## Rattus norvegicus Myrip Rab effector MyRIP

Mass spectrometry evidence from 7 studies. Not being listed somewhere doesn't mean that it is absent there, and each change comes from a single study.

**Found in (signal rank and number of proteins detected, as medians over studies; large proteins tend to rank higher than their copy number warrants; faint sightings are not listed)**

  neurointermediate lobe of pituitary [no. 2200 of 7400 (2 studies, 1900 to 2500)]
  hippocampus [no. 3900 of 8500 (2 studies, 3200 to 4500)]
  frontal cortex [no. 3300 of 5800 (2 studies, 2700 to 3800)]
  nucleus accumbens [no. 3000 of 4600 (1 study)]